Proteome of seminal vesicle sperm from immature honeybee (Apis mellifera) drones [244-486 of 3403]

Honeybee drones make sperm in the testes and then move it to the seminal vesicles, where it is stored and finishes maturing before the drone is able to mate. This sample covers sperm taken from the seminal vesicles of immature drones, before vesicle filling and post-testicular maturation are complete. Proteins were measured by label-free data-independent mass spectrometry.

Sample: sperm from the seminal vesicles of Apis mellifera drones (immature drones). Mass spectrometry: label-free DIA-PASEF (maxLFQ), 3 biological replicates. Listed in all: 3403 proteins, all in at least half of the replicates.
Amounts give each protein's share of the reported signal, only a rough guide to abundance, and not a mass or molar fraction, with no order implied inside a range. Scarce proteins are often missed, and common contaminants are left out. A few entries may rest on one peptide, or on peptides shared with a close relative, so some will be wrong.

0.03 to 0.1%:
gene_or_accession	accession	description
100577516	A0A7M7GUP2	Venom acid phosphatase Acph-1
100577527	A0A7M7GE53	Uncharacterized protein LOC100577527
100577682	A0A7M7GA32	Uncharacterized protein LOC100577682
100577982	A0A7M7G9X1	RPII140-upstream gene protein
100578476	A0A7M7GET0	MICOS complex subunit MIC13
102653636	A0A7M7GR59	Uncharacterized protein LOC102653636
102653862	A0A7M7GN35	NADH dehydrogenase [ubiquinone] 1 alpha subcomplex subunit 13
102654007	A0A7M7GSU7	Cytochrome c oxidase assembly protein COX20, mitochondrial
102654987	A0A7M7GSN5	Ras-related protein Rab-1A
107964351	A0A7M7IKY1	60S ribosomal protein L7
406120	A0A7M6USA7	Large ribosomal subunit protein P1
406126	A0A7M7GN38	40S ribosomal protein S8
406152	A0A7M7R746	Epoxide hydrolase
408291	A0A7M7R2I6	3-ketoacyl-CoA thiolase, mitochondrial
408567	A0A7M7R2U7	Medium-chain specific acyl-CoA dehydrogenase, mitochondrial
408660	A0A7M7R7H5	Uncharacterized protein LOC408660 isoform X2
409202	A0A7M7IR07	Small ribosomal subunit protein uS4
409294	A0A7M7R5P7	Large ribosomal subunit protein uL14
409341	A0A7M7R743	Lysosomal aspartic protease
409377	A0A7M7GVC8	vesicle-fusing ATPase
409442	A0A7M7H2P4	Protein NipSnap
409451	A0A7M7GAL3	Thioredoxin
409459	A0A7M7GUC0	Lon protease homolog, mitochondrial
409494	A0A7M7R3E0	Enoyl-CoA hydratase, mitochondrial
409500	A0A7M7R654	Mitochondrial import receptor subunit TOM22 homolog
409528	A0A7M7R3Q8	60S ribosomal protein L7a
409549	A0A7M7GSI5	Succinate dehydrogenase cytochrome b560 subunit, mitochondrial
409668	A0A7M7R730	Proteasome inhibitor PI31 subunit
409682	A0A7M7GSY6	Malic enzyme
409934	A0A7M7R435	Vesicle-associated membrane protein-associated protein B
409946	A0A7M7R3U8	V-type proton ATPase subunit
410120	A0A7M7R5Z5	Thioredoxin, mitochondrial
410218	A0A7M7R4J4	Signal peptidase complex subunit 2
410308	A0A7M7R479	Electron transfer flavoprotein subunit beta
410325	A0A7M7R7K7	enoyl-CoA hydratase
410451	A0A7M7M5C7	Carboxypeptidase
410815	A0A7M7GX00	Troponin I isoform X18
410905	A0A7M7H2X0	Sodium/potassium-transporting ATPase subunit beta-2
410994	A0A7M7R569	Tubulin beta chain
411411	A0A7M7R5H1	NADH dehydrogenase [ubiquinone] iron-sulfur protein 3, mitochondrial
411495	A0A7M7R5I7	Sperm-associated antigen 6 isoform X1
411541	A0A7M7GCB8	Glycerate kinase
411647	A0A7M7R8D8	Calumenin
411695	A0A7M7R821	Proteasome subunit beta type-1
411937	A0A7M7GRT5	Dynein regulatory complex subunit 4
412305	A0A7M7R8U8	Succinate-semialdehyde dehydrogenase, mitochondrial
412310	A0A7M7TFB8	Cilia- and flagella-associated protein 20
412328	A0A7M7R9S1	NADH dehydrogenase [ubiquinone] iron-sulfur protein 6, mitochondrial
412632	A0A7M6UVQ5	Adenylate kinase 1
412641	A0A7M7R7W9	EF-hand domain-containing family member C2
412678	A0A7M7R7S9	Citrate transport protein
413120	A0A7M7GNX4	DnaJ homolog subfamily B member 12
413657	A0A7M7H675	Presequence protease, mitochondrial
550651	A0A7M7RA30	40S ribosomal protein S4
550716	A0A7M7RB98	Clathrin heavy chain
550798	A0A7M7LRS3	Protein ERGIC-53
551033	A0A7M7IKY7	Pre-piRNA 3'-exonuclease trimmer
551042	A0A7M7R7S1	NADH dehydrogenase [ubiquinone] 1 alpha subcomplex subunit 6
551078	A0A7M7R7D5	Uncharacterized protein LOC551078
551085	A0A7M7R977	33 kDa inner dynein arm light chain, axonemal
551107	A0A7M7R987	Large ribosomal subunit protein uL6
551125	A0A7M7LK91	40S ribosomal protein S15Aa
551211	A0A7M7IHB7	Elongation factor 1-gamma
551330	A0A7M7TFN6	40S ribosomal protein S3
551443	A0A7M7GQT2	Uncharacterized protein LOC551443 isoform X1
551523	A0A7M7RAT2	Adenylate kinase
551541	A0A7M7TFZ7	Uncharacterized protein LOC551541
551554	A0A7M7TFV6	Ras-related protein Rac1
551678	A0A7M7TFR1	Receptor expression-enhancing protein
551710	A0A7M7RA70	Electron transfer flavoprotein subunit alpha
551757	A0A7M7R9Q1	Cytochrome b-c1 complex subunit 7
551775	A0A7M7RCD8	acetyl-CoA C-acyltransferase
551802	A0A7M7LR06	Radial spoke head protein 6 homolog A isoform X1
551847	A0A7M7IKZ0	N-acetyl-D-glucosamine kinase
551859	A0A7M7LRU3	Calmodulin
551861	A0A7M7RB51	ATP synthase subunit e, mitochondrial
551867	A0A7M7R9U0	Small ribosomal subunit protein uS15
551922	A0A7M7TFS9	NPC intracellular cholesterol transporter 2 homolog a
551946	A0A7M7LMK7	Uncharacterized protein LOC551946 isoform X1
551961	A0A7M7R823	V-type proton ATPase subunit G
552051	A0A7M7IM62	Dolichyl-diphosphooligosaccharide--protein glycosyltransferase 48 kDa subunit
552424	A0A7M7TG19	NADH dehydrogenase [ubiquinone] 1 beta subcomplex subunit 10
552600	A0A7M7R9F4	GILT-like protein 1
552645	A0A7M7RB56	Mesencephalic astrocyte-derived neurotrophic factor homolog
552747	A0A7M7TFY7	Glucosidase 2 subunit beta
552809	A0A7M7GZJ3	Cytochrome c oxidase subunit NDUFA4
724233	A0A7M7GNT9	Small ribosomal subunit protein eS17
724499	A0A7M7FY29	Mitochondrial pyruvate carrier
724721	A0A7M7G1U9	Farnesol dehydrogenase
724832	A0A7M7LN93	Innexin
725238	A0A7M7GF69	Histone H1
725566	A0A7M7FYR6	Succinate dehydrogenase [ubiquinone] cytochrome b small subunit
725572	A0A7M7FYX7	Ribonuclease kappa-B
725712	A0A7M7GZT5	Uncharacterized protein LOC725712
726120	A0A7M7FZ14	ATP synthase-coupling factor 6, mitochondrial
726176	A0A7M7IH63	Dynein light chain roadblock
726439	A0A7M7G070	40S ribosomal protein S16
726578	A0A7M7G034	Inorganic phosphate cotransporter
726956	A0A7M7GY93	Golgi membrane protein 1 isoform X2
727049	A0A7M7H075	NADH dehydrogenase [ubiquinone] 1 alpha subcomplex subunit 2
727642	A0A7M7G2Z9	DnaJ homolog subfamily B member 13-like
A0A087ZYQ1	A0A087ZYQ1	Malate dehydrogenase
A0A7M6UDU9	A0A7M6UDU9	Glutathione peroxidase
A0A7M6UME9	A0A7M6UME9	Profilin
A0A7M6UPE5	A0A7M6UPE5	thioredoxin-dependent peroxiredoxin
A0A7M7G9X0	A0A7M7G9X0	Multiple inositol polyphosphate phosphatase 1
A0A7M7GB39	A0A7M7GB39	Large ribosomal subunit protein eL31
A0A7M7GB63	A0A7M7GB63	ADP-ribosylation factor
A0A7M7GL57	A0A7M7GL57	Calnexin isoform X1
A0A7M7GLW1	A0A7M7GLW1	Cytochrome c1, heme protein, mitochondrial isoform X2
A0A7M7GMV3	A0A7M7GMV3	CDGSH iron-sulfur domain-containing protein 2 homologue
A0A7M7GPZ1	A0A7M7GPZ1	long-chain-fatty-acid--CoA ligase
A0A7M7GQS0	A0A7M7GQS0	Ras-related protein Rab-11A
A0A7M7GQV6	A0A7M7GQV6	peptidylprolyl isomerase
A0A7M7GSC6	A0A7M7GSC6	Spermidine synthase isoform X1
A0A7M7GSJ6	A0A7M7GSJ6	Lachesin isoform X2
A0A7M7GTN2	A0A7M7GTN2	ATP synthase subunit d, mitochondrial
A0A7M7GW96	A0A7M7GW96	Pyruvate carboxylase
A0A7M7GYM3	A0A7M7GYM3	Kelch-like protein diablo
A0A7M7H0K0	A0A7M7H0K0	Probable methylmalonate-semialdehyde/malonate-semialdehyde dehydrogenase [acylating], mitochondrial
A0A7M7H0Z4	A0A7M7H0Z4	Ferrochelatase
A0A7M7H1A1	A0A7M7H1A1	Vesicular glutamate transporter 2.1 isoform X1
A0A7M7H1L8	A0A7M7H1L8	Cytochrome b5 isoform X2
A0A7M7H2I1	A0A7M7H2I1	Pyruvate dehydrogenase E1 component subunit alpha
A0A7M7IFF5	A0A7M7IFF5	Uncharacterized peptidase C1-like protein F26E4.3 isoform X1
A0A7M7IFF9	A0A7M7IFF9	Translation elongation factor 2 isoform X1
A0A7M7IJJ4	A0A7M7IJJ4	Complex I-49kD
A0A7M7IXJ7	A0A7M7IXJ7	Glucosidase II subunit alpha
A0A7M7LMM7	A0A7M7LMM7	MICOS complex subunit
A0A7M7LPE4	A0A7M7LPE4	Na(+)/H(+) exchange regulatory cofactor NHE-RF1
A0A7M7LQA9	A0A7M7LQA9	Ribosomal protein L19
A0A7M7LSM6	A0A7M7LSM6	UTP--glucose-1-phosphate uridylyltransferase
A0A7M7LSW5	A0A7M7LSW5	Probable NADH dehydrogenase [ubiquinone] iron-sulfur protein 7, mitochondrial
A0A7M7LT84	A0A7M7LT84	Complex III subunit 9
A0A7M7MSP5	A0A7M7MSP5	Farnesyl pyrophosphate synthase
A0A7M7R8S2	A0A7M7R8S2	V-type proton ATPase subunit E
A0A7M7R918	A0A7M7R918	Heat shock 70 kDa protein 4 isoform X1
A0A7M7RAC3	A0A7M7RAC3	Peroxiredoxin-5
A0A7M7RBF6	A0A7M7RBF6	Plectin/eS10 N-terminal domain-containing protein
A0A8U1CY57	A0A8U1CY57	Spectrin beta chain
Cat	A0A7M7L745	Catalase
Gpdh	A0A8U0WQ99	Glycerol-3-phosphate dehydrogenase
LOC100576159	A0A7M7MV21	Uncharacterized protein LOC100576159
LOC100576224	A0A7M7LN62	Carbonic anhydrase 2 isoform X2
LOC100576361	A0A7M7IF99	Uncharacterized protein C1orf194
LOC100577002	A0A7M7GS32	Multiple inositol polyphosphate phosphatase 1
LOC100577453	A0A7M7MKU6	RNA-binding protein 25
LOC100579052	A0A7M7GJS1	Mitochondrial-processing peptidase subunit beta
LOC102653771	A0A7M7IM93	tRNA (Guanine(37)-N1)-methyltransferase
LOC102654309	A0A7M7KYA4	Uncharacterized protein LOC102654309
LOC102655127	A0A7M7GSY9	Pentatricopeptide repeat-containing protein 1, mitochondrial
LOC102656137	A0A7M7GTQ3	Coiled-coil domain-containing protein 174
LOC102656448	A0A7M7GPG1	Glycerol-3-phosphate dehydrogenase
LOC107964018	A0A7M7IEG4	Arginine-glutamic acid dipeptide repeats protein-like
LOC107964671	A0A7M7L547	Uncharacterized protein LOC107964671
LOC107964791	A0A7M7SPD7	Titin-like
LOC107965231	A0A7M7IHL3	Uncharacterized protein LOC107965231
LOC107965339	A0A7M7IIF5	Uncharacterized protein LOC107965339
LOC107965571	A0A7M7M1A6	Uncharacterized protein LOC107965571
LOC107965672	A0A7M7M1D4	Uncharacterized protein LOC107965672
LOC113218516	A0A7M7MW66	Pollen-specific leucine-rich repeat extensin-like protein 2
LOC113218531	A0A7M7MV22	Uncharacterized protein LOC113218531
LOC113218548	A0A7M7MT41	Cilia- and flagella-associated protein 251-like isoform X1
LOC113218812	A0A7M7L734	Uncharacterized protein LOC113218812 isoform X1
LOC113218834	A0A7M7MKL6	Cytochrome b-c1 complex subunit 8
LOC113218867	A0A7M7MKN0	Paramyosin, short form-like
LOC113219010	A0A7M7MNM7	Uncharacterized protein LOC113219010
LOC408359	A0A7M7GTR7	MAGUK p55 subfamily member 6 isoform X1
LOC408400	A0A7M7R2R5	CKLF-like MARVEL transmembrane domain-containing protein 8
LOC408463	A0A7M7GPZ8	Uncharacterized protein LOC408463 isoform X4
LOC408552	A0A7M7R5C5	Collagen alpha-1(IV) chain
LOC408775	A0A7M7L4A7	Heterogeneous nuclear ribonucleoprotein Q isoform X7
LOC409087	A0A7M7H210	D-beta-hydroxybutyrate dehydrogenase, mitochondrial isoform X2
LOC409290	A0A7M7GQD8	Large ribosomal subunit protein eL14
LOC409364	A0A7M7GXT6	CD2-associated protein
LOC409517	A0A7M7GQ25	Digestive cysteine proteinase 1
LOC409533	A0A7M7TFN0	Annexin
LOC409713	A0A7M7GRZ7	Protein hu-li tai shao isoform X2
LOC409898	A0A7M7L581	protein expanded-like
LOC409986	A0A7M7H4U4	Peroxisomal multifunctional enzyme type 2
LOC410202	A0A7M7R650	Radial spoke head protein 3 homolog isoform X1
LOC411157	A0A7M7L329	Fat-like cadherin-related tumor suppressor homolog isoform X2
LOC411183	A0A7M7GK78	Cytochrome b-c1 complex subunit Rieske, mitochondrial
LOC411662	A0A7M7R813	Enoyl-[acyl-carrier-protein] reductase, mitochondrial
LOC411892	A0A7M7IQ34	V-type proton ATPase subunit C
LOC411969	A0A7M7GYP7	Heterogeneous nuclear ribonucleoprotein M isoform X1
LOC412034	A0A7M7SQK6	Minichromosome maintenance 8
LOC412045	A0A7M7LQ41	Dolichyl-diphosphooligosaccharide--protein glycosyltransferase subunit 2
LOC412141	A0A7M7R8C2	Tumor suppressor candidate 3
LOC412198	A0A7M7ISX2	UDP-glucose:glycoprotein glucosyltransferase isoform X1
LOC412230	A0A7M7SRW7	Dynein heavy chain 3, axonemal isoform X1
LOC412288	A0A7M7M0T6	WD repeat-containing protein 7 isoform X11
LOC412424	A0A7M7GM89	Mitochondrial 2-oxoglutarate/malate carrier protein
LOC412458	A0A7M7MPK3	Farnesol dehydrogenase
LOC412487	A0A7M7L4W3	Annexin
LOC412775	A0A7M7MUH7	Dynein heavy chain 2, axonemal
LOC413014	A0A7M7R6E2	NADH dehydrogenase [ubiquinone] 1 alpha subcomplex subunit 5
LOC413222	A0A7M7GTV1	Lamin Dm0 isoform X3
LOC413294	A0A7M7MTR5	Mitochondrial 2-oxoglutarate/malate carrier protein
LOC413785	A0A7M7L3J3	peptidylprolyl isomerase
LOC414042	A0A7M7KZW4	Thioredoxin-related transmembrane protein 1
LOC550667	A0A7M7R990	Succinate dehydrogenase [ubiquinone] flavoprotein subunit, mitochondrial
LOC550785	A0A7M7R9E8	Fructose-bisphosphate aldolase
LOC551113	A0A7M7GYT3	Multifunctional fusion protein
LOC551169	A0A7M7KYX3	Succinate dehydrogenase [ubiquinone] iron-sulfur subunit, mitochondrial
LOC551356	A0A7M7MVW4	Uncharacterized protein LOC551356 isoform X3
LOC551651	A0A7M7MU23	Ferritin
LOC551769	A0A7M7GSS6	GrpE protein homolog
LOC551882	A0A7M7GPV3	Protein dj-1beta
LOC551927	A0A7M7L2P2	Alcohol dehydrogenase
LOC552069	A0A7M7MPQ1	hydroxyacid-oxoacid transhydrogenase
LOC552078	A0A7M7GN23	Aminopeptidase
LOC552238	A0A7M7MWA5	Cilia- and flagella-associated protein 52
LOC552428	A0A7M7TFW2	Uncharacterized protein LOC552428
LOC552757	A0A7M7MUI6	Acyl-coenzyme A oxidase
LOC724258	A0A7M7IEY6	Uncharacterized protein LOC724258
LOC724518	A0A7M7MKS1	Uncharacterized protein LOC724518 isoform X1
LOC724634	A0A7M7MVK8	Golgin subfamily B member 1 isoform X3
LOC724728	A0A7M7FY03	NF-kappa-B essential modulator
LOC724806	A0A7M7MUP1	Dynein heavy chain 8, axonemal
LOC724811	A0A7M7L3I9	kynurenine--oxoglutarate transaminase
LOC725326	A0A7M7GTA2	tRNA pseudouridine synthase
LOC725351	A0A7M7MRD1	Aldose 1-epimerase
LOC725395	A0A7M7SS21	Bifunctional glutamate/proline--tRNA ligase
LOC725593	A0A7M7MH73	Dynein heavy chain 7, axonemal isoform X2
LOC725664	A0A7M7L5M9	Uncharacterized protein LOC725664
LOC725762	A0A7M7FZG9	Dynein light chain 1, axonemal-like
LOC725812	A0A7M7IJZ0	Phosphatidylinositol 4-kinase type 2
LOC726171	A0A7M7GKE3	60S ribosomal protein L11
LOC726222	A0A7M7LTA8	ATP synthase subunit
LOC726297	A0A7M7FYU9	Cytochrome c oxidase subunit 7C, mitochondrial
LOC726642	A0A7M7MND9	DNA repair protein RAD50
LOC726810	A0A7M7MNH2	Radial spoke head 1 homolog isoform X1
LOC726818	A0A7M7GQ31	Beta-hexosaminidase
LOC726838	A0A7M7FZA4	Malate dehydrogenase, mitochondrial
LOC727524	A0A7M7MW54	Outer dense fiber protein 3
LOC727596	A0A7M7LN38	Malectin
LOC727622	A0A7M7MV57	Aspartate aminotransferase
LOC727630	A0A7M7MNJ7	V-type proton ATPase subunit a
MT-CYB	P34845	Cytochrome b
PDHB	A0A7M6UMZ6	Pyruvate dehydrogenase E1 component subunit beta
Rpn1	A0A7M6UGK8	Dolichyl-diphosphooligosaccharide--protein glycosyltransferase subunit 1
Rps14	A0A7M6UPZ6	40S ribosomal protein S14